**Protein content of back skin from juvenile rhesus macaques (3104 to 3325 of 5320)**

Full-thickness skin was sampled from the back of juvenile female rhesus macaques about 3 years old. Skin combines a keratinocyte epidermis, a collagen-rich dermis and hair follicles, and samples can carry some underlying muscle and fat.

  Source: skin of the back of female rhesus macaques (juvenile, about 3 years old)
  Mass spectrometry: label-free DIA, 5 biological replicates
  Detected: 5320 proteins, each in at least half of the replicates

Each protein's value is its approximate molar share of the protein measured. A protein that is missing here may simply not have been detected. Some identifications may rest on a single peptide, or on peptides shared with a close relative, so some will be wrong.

3104. CTSH, Pro-cathepsin H; 10 ppm
3105. SETD7, Histone-lysine N-methyltransferase SETD7; 10 ppm
3106. EGK_02392, Junctophilin-2; 10 ppm
3107. CSK, Tyrosine-protein kinase; 10 ppm
3108. ERICH4, 2-oxoisovalerate dehydrogenase subunit alpha; 10 ppm
3109. FECH, Ferrochelatase; 10 ppm
3110. F7HPR8; 10 ppm
3111. MIPEP, Mitochondrial intermediate peptidase; 10 ppm
3112. KIF13B, Kinesin family member 13B; 10 ppm
3113. PDE6D, Retinal rod rhodopsin-sensitive cGMP 3',5'-cyclic phosphodiesterase subunit delta; 10 ppm
3114. MAFG, Transcription factor MafG; 10 ppm
3115. IQGAP2, IQ motif containing GTPase activating protein 2; 10 ppm
3116. CNOT3, CCR4-NOT transcription complex subunit 3; 10 ppm
3117. CD151, Tetraspanin; 10 ppm
3118. MARK2, Serine/threonine-protein kinase MARK2; 10 ppm
3119. A0A1D5Q4I5; 10 ppm
3120. EGK_01522, Nectin-4; 10 ppm
3121. OGFOD3, 2-oxoglutarate and iron-dependent oxygenase domain-containing protein 3; 10 ppm
3122. MSI2, Musashi RNA binding protein 2; 10 ppm
3123. CEP131, Centrosomal protein 131; 10 ppm
3124. PCYT1A, choline-phosphate cytidylyltransferase; 10 ppm
3125. A0A1D5QVJ3; 10 ppm
3126. GSDMD, Gasdermin D; 10 ppm
3127. SEC23IP, SEC23-interacting protein; 10 ppm
3128. F6TT32; 10 ppm
3129. F6R8Q0; 10 ppm
3130. DERL2, Derlin; 10 ppm
3131. A0A1D5Q9E7; 10 ppm
3132. UBLCP1, Ubiquitin-like domain-containing CTD phosphatase 1; 10 ppm
3133. EGK_10862, Trans-1,2-dihydrobenzene-1,2-diol dehydrogenase; 10 ppm
3134. EIF3K, Eukaryotic translation initiation factor 3 subunit K; 10 ppm
3135. MAPK14, Mitogen-activated protein kinase 14; 10 ppm
3136. IDH3B, Isocitrate dehydrogenase [NAD] subunit, mitochondrial; 10 ppm
3137. CSNK2A2, Casein kinase II subunit alpha; 10 ppm
3138. A0A1D5QQ67; 10 ppm
3139. PALS2, MAGUK p55 subfamily member 6; 10 ppm
3140. GIT1, GIT ArfGAP 1; 10 ppm
3141. RUFY3, RUN and FYVE domain containing 3; 10 ppm
3142. LOC695267, Supervillin; 10 ppm
3143. RHOT2, Mitochondrial Rho GTPase; 10 ppm
3144. SNAP29, Synaptosomal-associated protein 29; 10 ppm
3145. A0A1D5QZR1; 10 ppm
3146. DNAJC9, DnaJ homolog subfamily C member 9; 10 ppm
3147. IRF2BP2, Interferon regulatory factor 2 binding protein 2; 10 ppm
3148. A0A1D5QIQ3; 10 ppm
3149. ITGA1, Integrin alpha-1; 10 ppm
3150. EGK_14674, Small ribosomal subunit protein mS40; 10 ppm
3151. A0A1D5QG28; 10 ppm
3152. B3GLCT, Beta-1,3-glucosyltransferase; 10 ppm
3153. F6W9H1; 10 ppm
3154. A0A1D5Q7M1; 10 ppm
3155. SSC5D, Soluble scavenger receptor cysteine-rich domain-containing protein SSC5D; 10 ppm
3156. KLKB1, Plasma kallikrein; 10 ppm
3157. F6TG20; 10 ppm
3158. A0A1D5R857; 10 ppm
3159. ADPGK, ADP-dependent glucokinase; 10 ppm
3160. ZCCHC8, Zinc finger CCHC domain-containing protein 8; 10 ppm
3161. PDE12, 2',5'-phosphodiesterase 12; 10 ppm
3162. TOMM5, Mitochondrial import receptor subunit TOM5 homolog isoform 1; 10 ppm
3163. METAP1, Methionine aminopeptidase; 10 ppm
3164. TNS3, Tensin 3; 10 ppm
3165. A0A1D5R789; 10 ppm
3166. LMOD3, Leiomodin-3; 10 ppm
3167. MMP14, Matrix metalloproteinase-14; 10 ppm
3168. EGK_16133, ATP-binding cassette sub-family E member 1; 10 ppm
3169. MCU, Calcium uniporter protein; 10 ppm
3170. MRPL46, Large ribosomal subunit protein mL46; 10 ppm
3171. MAPKAPK3, non-specific serine/threonine protein kinase; 10 ppm
3172. WBP11, WW domain-binding protein 11; 10 ppm
3173. LOC114669858, Creatine kinase U-type, mitochondrial; 10 ppm
3174. A0A1D5QVV4; 9.9 ppm
3175. RPA2, Replication protein A 32 kDa subunit; 9.9 ppm
3176. EMC4, ER membrane protein complex subunit 4; 9.9 ppm
3177. GRK2, G protein-coupled receptor kinase; 9.9 ppm
3178. TRIOBP, TRIO and F-actin binding protein; 9.9 ppm
3179. WNK1, non-specific serine/threonine protein kinase; 9.9 ppm
3180. CPT1A, Carnitine O-palmitoyltransferase 1, liver isoform; 9.9 ppm
3181. A0A1D5R044; 9.9 ppm
3182. EGK_19156, Ribonucleases P/MRP protein subunit POP1; 9.9 ppm
3183. NPC1, NPC intracellular cholesterol transporter 1; 9.9 ppm
3184. A0A1D5R3Z0; 9.9 ppm
3185. UBE3A, Ubiquitin-protein ligase E3A; 9.9 ppm
3186. MRPL15, Large ribosomal subunit protein uL15m; 9.9 ppm
3187. MRPS11, Small ribosomal subunit protein uS11m; 9.9 ppm
3188. ITPA, Inosine triphosphate pyrophosphatase; 9.9 ppm
3189. GMDS, GDP-mannose 4,6 dehydratase; 9.9 ppm
3190. MCM2, DNA replication licensing factor MCM2; 9.9 ppm
3191. TRIP4, Activating signal cointegrator 1; 9.9 ppm
3192. F7HI13; 9.8 ppm
3193. EHHADH, Peroxisomal bifunctional enzyme; 9.8 ppm
3194. A0A1D5QC18; 9.8 ppm
3195. ASRGL1, Isoaspartyl peptidase/L-asparaginase; 9.8 ppm
3196. A0A1D5QHX8; 9.8 ppm
3197. D2HGDH, D-2-hydroxyglutarate dehydrogenase, mitochondrial; 9.8 ppm
3198. A0A1D5RHY7; 9.8 ppm
3199. ARF3, peptidylprolyl isomerase; 9.8 ppm
3200. FARSA, Phenylalanine--tRNA ligase alpha subunit; 9.8 ppm
3201. EGK_06793, ferroxidase; 9.8 ppm
3202. EGK_06629, Nuclear pore complex protein Nup98-Nup96; 9.8 ppm
3203. PHF2, Lysine-specific demethylase PHF2; 9.8 ppm
3204. DCUN1D1, DCN1-like protein; 9.8 ppm
3205. EGK_17531, Disintegrin and metalloproteinase domain-containing protein 10; 9.8 ppm
3206. RBKS, Ribokinase; 9.8 ppm
3207. ITIH5, Inter-alpha-trypsin inhibitor heavy chain 5; 9.8 ppm
3208. SH3D19, SH3 domain-containing protein 19; 9.8 ppm
3209. CAMK2A, calcium/calmodulin-dependent protein kinase; 9.8 ppm
3210. A0A1D5QWA3; 9.7 ppm
3211. F7FXC0; 9.7 ppm
3212. PSMD10, 26S proteasome non-ATPase regulatory subunit 10; 9.7 ppm
3213. EGK_03025, 2-amino-3-ketobutyrate coenzyme A ligase, mitochondrial; 9.7 ppm
3214. A0A1D5Q2E5; 9.7 ppm
3215. A0A1D5QQ90; 9.7 ppm
3216. HIP1R, Huntingtin-interacting protein 1-related protein; 9.7 ppm
3217. EPHX2, Bifunctional epoxide hydrolase 2; 9.7 ppm
3218. ADAMTSL4, ADAMTS like 4; 9.7 ppm
3219. FERMT3, FERM domain containing kindlin 3; 9.7 ppm
3220. ARF5, ADP-ribosylation factor; 9.7 ppm
3221. PWP1, Periodic tryptophan protein 1 homolog; 9.7 ppm
3222. POLDIP3, Polymerase delta-interacting protein 3; 9.7 ppm
3223. MYO18A, Unconventional myosin-XVIIIa; 9.7 ppm
3224. F6SV99; 9.7 ppm
3225. RAB21, Ras-related protein Rab-21; 9.7 ppm
3226. AGR3, Anterior gradient 3, protein disulphide isomerase family member; 9.6 ppm
3227. PCNP, PEST proteolytic signal-containing nuclear protein; 9.6 ppm
3228. CDK9, Cyclin-dependent kinase 9; 9.6 ppm
3229. MCM4, DNA replication licensing factor MCM4; 9.6 ppm
3230. ACP5, Tartrate-resistant acid phosphatase type 5; 9.6 ppm
3231. A0A1D5QA12; 9.6 ppm
3232. EGK_15542, Proactivator polypeptide-like 1; 9.6 ppm
3233. PPM1A, Protein phosphatase 1A; 9.6 ppm
3234. DNTTIP1, Deoxynucleotidyltransferase terminal-interacting protein 1; 9.6 ppm
3235. OAS3, 2'-5'-oligoadenylate synthase 3; 9.6 ppm
3236. HSPA14, Heat shock 70 kDa protein 14; 9.6 ppm
3237. ARFGAP1, ADP-ribosylation factor GTPase-activating protein 1; 9.6 ppm
3238. S100A13, Protein S100-A13; 9.6 ppm
3239. NFKB1, Nuclear factor NF-kappa-B p105 subunit; 9.6 ppm
3240. A0A1D5RGX4; 9.6 ppm
3241. NFS1, Cysteine desulfurase; 9.6 ppm
3242. MRPL14, Large ribosomal subunit protein uL14m; 9.6 ppm
3243. RCOR1, REST corepressor 1; 9.6 ppm
3244. A0A1D5QTZ1; 9.6 ppm
3245. ARHGAP18, Rho GTPase-activating protein 18; 9.6 ppm
3246. MESD, LRP chaperone MESD; 9.6 ppm
3247. NHLRC2, NHL repeat-containing protein 2; 9.6 ppm
3248. MPO, Myeloperoxidase; 9.6 ppm
3249. A0A1D5QQI5; 9.5 ppm
3250. A0A1D5QU77; 9.5 ppm
3251. FBXO44, F-box protein 44; 9.5 ppm
3252. ELF2, E74 like ETS transcription factor 2; 9.5 ppm
3253. A0A1D5QDZ5; 9.5 ppm
3254. F6T381; 9.5 ppm
3255. EGK_06975, Vacuolar protein sorting-associated protein 11 homolog; 9.5 ppm
3256. A0A1D5RG16; 9.5 ppm
3257. RAP2C, Ras-related protein Rap-2; 9.5 ppm
3258. ANKRD22, Ankyrin repeat domain 22; 9.5 ppm
3259. ZFP36L2, mRNA decay activator protein ZFP36; 9.5 ppm
3260. A0A1D5Q911; 9.5 ppm
3261. A0A1D5R2D6; 9.5 ppm
3262. COTL1, Coactosin-like protein; 9.5 ppm
3263. A0A1D5RAY5; 9.5 ppm
3264. HSPA13, Heat shock 70 kDa protein 13; 9.5 ppm
3265. APPL2, DCC-interacting protein 13-beta; 9.5 ppm
3266. HIPK3, non-specific serine/threonine protein kinase; 9.5 ppm
3267. SORT1, Sortilin; 9.5 ppm
3268. PLAA, Phospholipase A-2-activating protein; 9.5 ppm
3269. EGK_03028, MICAL-like protein 1; 9.5 ppm
3270. EGK_18054, Importin N-terminal domain-containing protein; 9.5 ppm
3271. A0A1D5R645; 9.4 ppm
3272. HAAO, 3-hydroxyanthranilate 3,4-dioxygenase; 9.4 ppm
3273. F6WWG3; 9.4 ppm
3274. SCARA5, Scavenger receptor class A member 5; 9.4 ppm
3275. CDH5, Cadherin 5; 9.4 ppm
3276. HSD17B6, 17-beta-hydroxysteroid dehydrogenase type 6; 9.4 ppm
3277. DENR, Density-regulated protein; 9.4 ppm
3278. A0A1D5RH44; 9.4 ppm
3279. CPXM2, Inactive carboxypeptidase-like protein X2; 9.4 ppm
3280. A0A1D5QC71; 9.4 ppm
3281. NAB2, NGFI-A binding protein 2; 9.4 ppm
3282. ABLIM2, Actin binding LIM protein family member 2; 9.4 ppm
3283. MARVELD1, MARVEL domain containing 1; 9.4 ppm
3284. EGK_19417, Aldo-keto reductase family 1 member C3; 9.4 ppm
3285. A0A1D5QSQ9; 9.4 ppm
3286. EGK_20100, Shootin-1; 9.4 ppm
3287. TIMM10B, Mitochondrial import inner membrane translocase subunit; 9.3 ppm
3288. MCC, MCC regulator of WNT signaling pathway; 9.3 ppm
3289. EGK_06290, RRM domain-containing protein; 9.3 ppm
3290. UBE2R2, E2 ubiquitin-conjugating enzyme; 9.3 ppm
3291. ATP6V1D, V-type proton ATPase subunit D; 9.3 ppm
3292. GPM6B, Glycoprotein M6B; 9.3 ppm
3293. A0A1D5QNV5; 9.3 ppm
3294. SMG8, Nonsense-mediated mRNA decay factor SMG8; 9.3 ppm
3295. TOR1AIP2, Torsin A interacting protein 2; 9.3 ppm
3296. TIAL1, TIA1 cytotoxic granule associated RNA binding protein like 1; 9.3 ppm
3297. TSFM, Elongation factor Ts, mitochondrial; 9.3 ppm
3298. EGK_05987, U4/U6.U5 tri-snRNP-associated 110 kDa protein; 9.3 ppm
3299. PELP1, Proline, glutamate and leucine rich protein 1; 9.2 ppm
3300. F6SP91; 9.2 ppm
3301. HSD17B11, Estradiol 17-beta-dehydrogenase 11; 9.2 ppm
3302. A0A1D5QS13; 9.2 ppm
3303. NDUFAF5, Arginine-hydroxylase NDUFAF5, mitochondrial; 9.2 ppm
3304. F7HN41; 9.2 ppm
3305. ADGRL2, Adhesion G protein-coupled receptor L2; 9.2 ppm
3306. C11H12orf57, Protein C10; 9.2 ppm
3307. LMAN1, Lectin, mannose binding 1; 9.2 ppm
3308. CALU, Calumenin; 9.2 ppm
3309. SEC23B, Protein transport protein SEC23; 9.2 ppm
3310. XRN1, 5'-3' exoribonuclease 1; 9.2 ppm
3311. ATP6V0C, V-type proton ATPase proteolipid subunit; 9.2 ppm
3312. PCDH1, Protocadherin 1; 9.2 ppm
3313. MOV10, RNA helicase; 9.2 ppm
3314. NRF1, Nuclear respiratory factor 1; 9.2 ppm
3315. F7H2U3; 9.2 ppm
3316. CD2BP2, CD2 cytoplasmic tail binding protein 2; 9.2 ppm
3317. XPOT, Exportin-T; 9.2 ppm
3318. EGK_15524, Thrombospondin-2; 9.2 ppm
3319. A0A1D5RK89; 9.2 ppm
3320. EIF2B1, Translation initiation factor eIF2B subunit alpha; 9.2 ppm
3321. HINT3, Adenosine 5'-monophosphoramidase HINT3; 9.2 ppm
3322. A0A1D5RKZ4; 9.2 ppm
3323. EGK_06873, Adrenal ferredoxin; 9.1 ppm
3324. PHAX, Phosphorylated adapter RNA export protein; 9.1 ppm
3325. RALB, small monomeric GTPase; 9.1 ppm